Protein abundance in cross-linked human HEK293T cell lysate [1-348 of 3836]

Human HEK293T cells were broken open with a Dounce homogenizer in a detergent-free HEPES buffer. The lysate was then treated with an amine-reactive cross-linker, either the MS-cleavable DSSO or the non-cleavable DSS, before digestion with Lys-C and trypsin. These cross-linkers join lysine residues that lie close together within or between proteins. Protein amounts come from the ordinary, non-cross-linked peptides in the digest.

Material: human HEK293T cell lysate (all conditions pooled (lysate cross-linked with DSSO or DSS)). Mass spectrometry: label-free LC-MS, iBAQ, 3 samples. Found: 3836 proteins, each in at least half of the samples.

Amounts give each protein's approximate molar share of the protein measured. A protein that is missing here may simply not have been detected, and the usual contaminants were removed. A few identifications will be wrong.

rank,gene,accession,abundance (%)
1,GAPDH,P04406,1.4
2,RPS28,P62857,1.1
3,CKB,P12277,1.1
4,RPLP2,P05387,1.1
5,LDHB,P07195,0.95
6,NME1,P15531,0.92
7,HSP90AA1,P07900,0.89
8,PRDX1,Q06830,0.88
9,EEF1A1/EEF1A1P5,P68104,0.82
10,YWHAE,P62258,0.8
11,RPS12,P25398,0.78
12,HSP90AB1,P08238,0.75
13,RPS14,P62263,0.75
14,ENO1,P06733,0.73
15,RPSA,P08865,0.7
16,TUBA1B/TUBA4A,P68363,0.68
17,RPS17,P08708,0.67
18,RPS3A,P61247,0.64
19,RPS8,P62241,0.63
20,NPM1,P06748,0.59
21,RPS18,P62269,0.59
22,TXN,P10599,0.58
23,RPS11,P62280,0.58
24,HSPA1B/HSPA1A,P0DMV9,0.58
25,EEF2,P13639,0.57
26,RPL8,P62917,0.56
27,TPI1,P60174,0.56
28,RPL23A,P62750,0.56
29,MIF,P14174,0.54
30,RPS4X,P62701,0.54
31,TUBB4A,P04350,0.52
32,RPL3,P39023,0.51
33,RPL26/RPL26L1,P61254,0.5
34,RPL7,P18124,0.5
35,RPS27A,P62979,0.49
36,RPS7,P62081,0.48
37,LDHA,P00338,0.47
38,RPL19,P84098,0.46
39,TBCA,O75347,0.46
40,YWHAZ,P63104,0.45
41,RPS3,P23396,0.45
42,HSPA8,P11142,0.44
43,RPL17,P18621,0.44
44,PPIA,P62937,0.44
45,SET,Q01105,0.42
46,RPL5,P46777,0.42
47,PKM,P14618,0.41
48,PGAM1,P18669,0.41
49,H2AC14/H2AC12/H2AJ/…,Q99878,0.4
50,PRDX6,P30041,0.4
51,RPS20,P60866,0.39
52,EEF1G,P26641,0.39
53,RPL28,P46779,0.38
54,RPL30,P62888,0.38
55,RPL13,P26373,0.37
56,EIF4A1,P60842,0.37
57,RPL23,P62829,0.35
58,GLO1,Q04760,0.35
59,RPL31,P62899,0.35
60,RPL36,Q9Y3U8,0.34
61,RPL6,Q02878,0.34
62,RPL7A,P62424,0.34
63,FAU,P62861,0.34
64,NCL,P19338,0.34
65,RPS16,P62249,0.33
66,RPL4,P36578,0.32
67,PRDX2,P32119,0.32
68,RPL9,P32969,0.32
69,RPS15A,P62244,0.32
70,RPS25,P62851,0.32
71,ANP32A,P39687,0.32
72,RPL24,P83731,0.32
73,AHCY,P23526,0.32
74,RPL18,Q07020,0.31
75,RPS21,P63220,0.31
76,UCHL1,P09936,0.31
77,RPL27A,P46776,0.31
78,RPL14,P50914,0.31
79,RPL12,P30050,0.31
80,RPL22,P35268,0.31
81,RPS5,P46782,0.3
82,PGK1,P00558,0.29
83,RANBP1,P43487,0.29
84,YWHAQ,P27348,0.29
85,CCT5,P48643,0.28
86,NAP1L1,P55209,0.28
87,RACK1,P63244,0.28
88,CCT6A,P40227,0.28
89,CCT2,P78371,0.28
90,RPL27,P61353,0.28
91,RPL15,P61313,0.28
92,RPL32,P62910,0.27
93,EIF5A/EIF5AL1,P63241,0.27
94,RPL21,P46778,0.27
95,RAN,P62826,0.27
96,RPS19,P39019,0.26
97,RPL35,P42766,0.26
98,PSMA5,P28066,0.26
99,RPS9,P46781,0.26
100,RPL34,P49207,0.26
101,PPA1,Q15181,0.25
102,CCT3,P49368,0.25
103,VIM,P08670,0.25
104,ALDOA,P04075,0.25
105,TCP1,P17987,0.25
106,NACA,Q13765,0.24
107,RPL10/RPL10L,P27635,0.24
108,RPS2,P15880,0.24
109,TKT,P29401,0.23
110,RPLP1,P05386,0.23
111,GSTP1,P09211,0.23
112,UBA1,P22314,0.23
113,CCT4,P50991,0.23
114,TUBB,P07437,0.23
115,ACTA1/ACTC1/ACTG2/…,P68133,0.22
116,RPLP0/RPLP0P6,P05388,0.22
117,IMPDH2,P12268,0.22
118,PHGDH,O43175,0.22
119,YBX1,P67809,0.22
120,CFL1,P23528,0.22
121,CCT7,Q99832,0.22
122,RPL37A,P61513,0.22
123,HNRNPA2B1,P22626,0.21
124,YWHAB,P31946,0.21
125,GPI,P06744,0.21
126,SNRPD3,P62318,0.21
127,RPL11,P62913,0.21
128,RPS13,P62277,0.21
129,CCT8,P50990,0.2
130,PA2G4,Q9UQ80,0.2
131,RPS6,P62753,0.2
132,RPL10A,P62906,0.2
133,TAGLN2,P37802,0.19
134,PFN1,P07737,0.19
135,CSTB,P04080,0.19
136,ST13/ST13P4,P50502,0.19
137,RPS10,P46783,0.19
138,SOD1,P00441,0.19
139,HINT1,P49773,0.18
140,RPS26/RPS26P11,P62854,0.18
141,MDH1,P40925,0.18
142,PCNA,P12004,0.18
143,ANP32B,Q92688,0.17
144,BOLA2,Q9H3K6,0.17
145,HNRNPA1/HNRNPA1L2,P09651,0.17
146,CDKN2A,P42771,0.17
147,PSMB6,P28072,0.17
148,SSB,P05455,0.17
149,XRCC6,P12956,0.17
150,PEBP1,P30086,0.17
151,RBM8A,Q9Y5S9,0.17
152,PARK7,Q99497,0.17
153,HSPA4,P34932,0.17
154,ANXA5,P08758,0.17
155,KPNB1,Q14974,0.17
156,PSAT1,Q9Y617,0.16
157,RBBP7,Q16576,0.16
158,BANF1,O75531,0.16
159,RPL38,P63173,0.16
160,PAICS,P22234,0.16
161,SNRPD1,P62314,0.16
162,PCBP1,Q15365,0.16
163,FKBP1A,P62942,0.16
164,YWHAG,P61981,0.15
165,HNRNPK,P61978,0.15
166,CALM3/CALM2/CALM1,P0DP25,0.15
167,ARF1/ARF3,P84077,0.15
168,PSMA3,P25788,0.15
169,EIF3I,Q13347,0.14
170,RPS23,P62266,0.14
171,ATIC,P31939,0.14
172,STIP1,P31948,0.14
173,RUVBL1,Q9Y265,0.14
174,SRSF2,Q01130,0.14
175,EEF1B2,P24534,0.13
176,RPL18A,Q02543,0.13
177,HPRT1,P00492,0.13
178,YWHAH,Q04917,0.13
179,FKBP4,Q02790,0.13
180,SRSF3,P84103,0.13
181,PABPC1,P11940,0.12
182,H4C1,P62805,0.12
183,HNRNPU,Q00839,0.12
184,CBR1,P16152,0.12
185,RPS24,P62847,0.12
186,CAPZA1,P52907,0.12
187,MAPRE1,Q15691,0.12
188,PSMA7,O14818,0.11
189,PLS3,P13797,0.11
190,UBE2N,P61088,0.11
191,ABRACL,Q9P1F3,0.11
192,RPL35A,P18077,0.11
193,NUTF2,P61970,0.11
194,ERH,P84090,0.11
195,SUB1,P53999,0.11
196,RPL13A,P40429,0.11
197,PTBP1,P26599,0.11
198,XRCC5,P13010,0.11
199,MAT2A,P31153,0.11
200,DNAJA1,P31689,0.11
201,EEF1D,P29692,0.11
202,PPP1R14B,Q96C90,0.11
203,ELOB,Q15370,0.11
204,BTF3,P20290,0.11
205,CA2,P00918,0.11
206,CBX3,Q13185,0.11
207,PCMT1,P22061,0.11
208,PSMB7,Q99436,0.1
209,EIF1,P41567,0.1
210,RHOA,P61586,0.1
211,EIF3D,O15371,0.1
212,ESD,P10768,0.1
213,PTGES3,Q15185,0.1
214,STRAP,Q9Y3F4,0.1
215,SRSF6,Q13247,0.1
216,DDT/DDTL,P30046,0.1
217,H1-2/H1-4/H1-3,P16403,0.099
218,DCTPP1,Q9H773,0.097
219,GART,P22102,0.096
220,NASP,P49321,0.096
221,RPS15,P62841,0.094
222,PSMA4,P25789,0.094
223,PPP2R1A,P30153,0.093
224,KPNA2,P52292,0.092
225,GDI2,P50395,0.092
226,RBM3,P98179,0.092
227,AKR1B1,P15121,0.091
228,VCP,P55072,0.091
229,ILF3,Q12906,0.09
230,TRIM28,Q13263,0.089
231,PSMB5,P28074,0.088
232,PGD,P52209,0.088
233,ELOC,Q15369,0.088
234,FABP5,Q01469,0.088
235,RBBP4,Q09028,0.088
236,HNRNPD,Q14103,0.087
237,YARS1,P54577,0.085
238,PRMT1,Q99873,0.085
239,PSMC3,P17980,0.085
240,PSMB4,P28070,0.085
241,FASN,P49327,0.084
242,MTHFD1,P11586,0.084
243,DDX39B,Q13838,0.084
244,GDI1,P31150,0.084
245,EIF4H,Q15056,0.083
246,PSMB3,P49720,0.083
247,UBE2D2/UBE2D3/UBE2D4/…,P62837,0.082
248,RUVBL2,Q9Y230,0.082
249,CLTC,Q00610,0.082
250,FKBP3,Q00688,0.082
251,LTA4H,P09960,0.081
252,HSPA5,P11021,0.081
253,RPL22L1,Q6P5R6,0.081
254,PSMA6,P60900,0.08
255,EIF6,P56537,0.08
256,CBS,P35520,0.08
257,PCBP2,Q15366,0.08
258,SNRPF,P62306,0.079
259,HNRNPH1,P31943,0.078
260,PFAS,O15067,0.078
261,HNRNPM,P52272,0.078
262,RTCB,Q9Y3I0,0.077
263,SYNCRIP,O60506,0.077
264,TALDO1,P37837,0.077
265,PSME3,P61289,0.077
266,MYL6,P60660,0.077
267,AIMP1,Q12904,0.077
268,TPT1,P13693,0.076
269,ILF2,Q12905,0.076
270,ARHGDIA,P52565,0.076
271,ACLY,P53396,0.076
272,CALR,P27797,0.075
273,ANXA2/ANXA2P2,P07355,0.075
274,PRPS1,P60891,0.075
275,SERBP1,Q8NC51,0.074
276,UBE2L3,P68036,0.074
277,TPM4,P67936,0.074
278,ANP32E,Q9BTT0,0.073
279,TARS1,P26639,0.073
280,CLIC1,O00299,0.073
281,HAT1,O14929,0.073
282,IPO5,O00410,0.073
283,G3BP1,Q13283,0.072
284,KARS1,Q15046,0.072
285,PAFAH1B2,P68402,0.071
286,PPM1G,O15355,0.07
287,TXNL1,O43396,0.07
288,DDX5,P17844,0.07
289,CDC37,Q16543,0.07
290,SRM,P19623,0.07
291,DARS1,P14868,0.069
292,PSMA1,P25786,0.069
293,PSMC6,P62333,0.069
294,PPP1CA,P62136,0.069
295,HNRNPC,P07910,0.068
296,IGF2BP1,Q9NZI8,0.068
297,EIF2S3/EIF2S3B,P41091,0.068
298,EIF3K,Q9UBQ5,0.068
299,CDC42,P60953,0.068
300,SNRPD2,P62316,0.067
301,EFTUD2,Q15029,0.066
302,PSMC4,P43686,0.066
303,NAP1L4,Q99733,0.066
304,NUDT5,Q9UKK9,0.066
305,SRI,P30626,0.066
306,MCM6,Q14566,0.066
307,CAPRIN1,Q14444,0.066
308,PFDN4,Q9NQP4,0.066
309,UBQLN1,Q9UMX0,0.064
310,EIF3L,Q9Y262,0.064
311,HSP90B1,P14625,0.064
312,PFDN2,Q9UHV9,0.064
313,PDIA3,P30101,0.064
314,CSNK2B,P67870,0.063
315,MCM7,P33993,0.063
316,PSMD7,P51665,0.063
317,PSMC2,P35998,0.063
318,RARS1,P54136,0.063
319,PNP,P00491,0.062
320,EIF3C/EIF3CL,Q99613,0.062
321,CIAO2B,Q9Y3D0,0.062
322,PSMC1,P62191,0.061
323,NANS,Q9NR45,0.061
324,RPA3,P35244,0.061
325,SRP14,P37108,0.061
326,COPZ1,P61923,0.061
327,APEX1,P27695,0.061
328,LUC7L2,Q9Y383,0.061
329,ACAT2,Q9BWD1,0.06
330,EPRS1,P07814,0.06
331,CCDC124,Q96CT7,0.06
332,HNRNPA3,P51991,0.06
333,MCM4,P33991,0.06
334,APRT,P07741,0.059
335,DDX3X/DDX3Y,O00571,0.059
336,SRP9,P49458,0.059
337,RNH1,P13489,0.059
338,PYGL,P06737,0.059
339,ALYREF,Q86V81,0.059
340,COTL1,Q14019,0.059
341,PSMD4,P55036,0.058
342,EDF1,O60869,0.058
343,CACYBP,Q9HB71,0.058
344,EIF1AX/EIF1AY,P47813,0.058
345,PFDN6,O15212,0.058
346,TSN,Q15631,0.058
347,CAP1,Q01518,0.058
348,ANXA6,P08133,0.057

The most abundant proteins are glycolytic enzymes (GAPDH, enolase, triosephosphate isomerase, lactate dehydrogenases, pyruvate kinase), many ribosomal proteins, translation elongation factors and the chaperones HSP90 and HSP70, as expected for a cytosol-rich cell extract. Creatine kinase B-type also ranks near the top. Because the cells were lysed without detergent, membrane-embedded proteins are likely under-represented.